Title: 1-phosphofructokinase (fruK) in Escherichia coli [P0AEW9]

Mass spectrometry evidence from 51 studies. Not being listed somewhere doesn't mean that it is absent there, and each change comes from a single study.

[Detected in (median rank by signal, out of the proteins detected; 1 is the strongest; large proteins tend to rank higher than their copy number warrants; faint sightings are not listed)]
- cultured cells (Escherichia coli with Escherichia virus T7): no. 180 of 2700 (1 study)
- cultured cells (Escherichia coli with Eggerthella lenta): no. 140 of 1300 (1 study)
- biofilm: no. 260 of 2400 (1 study)
- cultured cells (Escherichia coli with Escherichia phage hildybeyeler): no. 750 of 2400 (1 study)
- adhered cells: no. 570 of 1000 (1 study)
- cultured cells: no. 780 of 1900 (40 studies, middle half 550 to 980)

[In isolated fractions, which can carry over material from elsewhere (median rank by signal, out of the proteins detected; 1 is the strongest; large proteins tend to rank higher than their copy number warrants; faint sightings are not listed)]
- cultured cells, membrane vesicles: no. 130 of 1500 (1 study)
- cultured cells, membrane vesicles, gradient fraction 8: no. 150 of 2000 (1 study)
- cultured cells, membrane vesicles, gradient fraction 10: no. 130 of 1100 (1 study)
- cultured cells, membrane vesicles, gradient fraction 2: no. 120 of 760 (1 study)
- cultured cells, membrane vesicles, gradient fraction 7: no. 200 of 2000 (1 study)
- cultured cells, membrane vesicles, gradient fraction 11: no. 240 of 1900 (1 study)
- cultured cells, membranes: no. 240 of 2000 (1 study)
- cultured cells, membrane vesicles, gradient fraction 6: no. 260 of 2000 (1 study)
- cultured cells, membrane vesicles, gradient fraction 3: no. 280 of 1600 (1 study)
- cultured cells, 20S particles: no. 230 of 1100 (1 study)
- cultured cells, membrane vesicles, gradient fraction 4: no. 320 of 2000 (1 study)
- cultured cells, membrane vesicles, gradient fraction 5: no. 340 of 2000 (1 study)
- cultured cells, protein aggregates: no. 460 of 2400 (1 study)

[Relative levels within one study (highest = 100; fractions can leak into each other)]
- fractions of cultured cells: membrane vesicles, gradient fraction 8 100, membrane vesicles 98, membrane vesicles, gradient fraction 2 86, membrane vesicles, gradient fraction 7 82, down to membrane vesicles, gradient fraction 5 54

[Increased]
- periplasmic hGH production (DsbA signal peptide) vs empty vector — Escherichia coli W3110 Δrha cells carrying a rhamnose-inducible expression vector, grown in LB — quantified only in DsbA-hGH (n=3)
- periplasmic hGH production (Hbp signal peptide) vs empty vector — Escherichia coli W3110 Δrha cells carrying a rhamnose-inducible expression vector, grown in LB — quantified only in Hbp-hGH (n=3)
- 90 min outgrowth vs stationary phase (0 min) — Escherichia coli K-12 cells growing in LB — 3-fold (n=2)
- EPEC-0 infection (2 h) vs uninfected — human SNU-C5 colorectal cancer cells — 11-fold (n=2)
- EPEC-1 infection (2 h) vs uninfected — human SNU-C5 colorectal cancer cells — 57-fold (n=2)
- EPEC-2 infection (2 h) vs uninfected — human SNU-C5 colorectal cancer cells — 49-fold (n=2)
- EPEC-1 TirAA infection (2 h) vs uninfected — human SNU-C5 colorectal cancer cells — 64-fold (n=2)

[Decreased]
- dnaKJ deletion vs wild type — Escherichia coli MG1655 cells grown in LB — 1.8-fold (n=2)
- valine added vs no addition, editing-deficient IleRS with clpB deletion — Escherichia coli K-12 cells — 1.5-fold (n=4)
- aerobic vs anaerobic growth, wild type — uropathogenic Escherichia coli CFT073 cells grown in MOPS glucose minimal medium — 2.5-fold (n=3)
- aerobic vs anaerobic growth, wild type — Escherichia coli K-12 MG1655 cells grown in MOPS glucose minimal medium — 2.1-fold (n=3)
- exponential phase vs lag phase — Escherichia coli K-12 DH5α cells grown in M9LB medium — 1.7-fold (n=3)
- early stationary phase vs exponential phase — Escherichia coli K-12 DH5α cells grown in M9LB medium — 1.9-fold (n=3)
- exponential phase vs lag phase — OOPS interphase (protein-RNA adducts) from UV-cross-linked Escherichia coli K-12 DH5α cells grown in M9LB medium — 1.6-fold (n=3)
- recA deletion vs wild type, both treated with ciprofloxacin — Escherichia coli ATCC 25922 cultures in LB medium — 1.6-fold (n=6)
- recA deletion vs wild type, both treated with ciprofloxacin — Escherichia coli clinical isolate FI10 cultures in LB medium — 2-fold (n=6)
- recA deletion vs wild type, both treated with ciprofloxacin — Escherichia coli clinical isolate FI14 cultures in LB medium — 1.8-fold (n=6)
- mnmA deletion vs wild type — Escherichia coli BW25113 cells grown anaerobically in LB with nitrate — 1.6-fold (n=3)
- Resc4 expression vs natural metC expression — soluble fraction of E. coli delta metC cells grown in minimal medium to stationary phase — 1.7-fold (n=3)

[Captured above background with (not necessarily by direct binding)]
- phosphohistidine analog probe pull-down vs methyl control probe pull-down — photoaffinity probe streptavidin pull-downs from Escherichia coli K-12 lysate — 8.3-fold (n=3)
- Resc4 pull-down vs column without bait — soluble lysate of Escherichia coli on Ni-NTA columns — quantified only in Resc4 bait (n=2)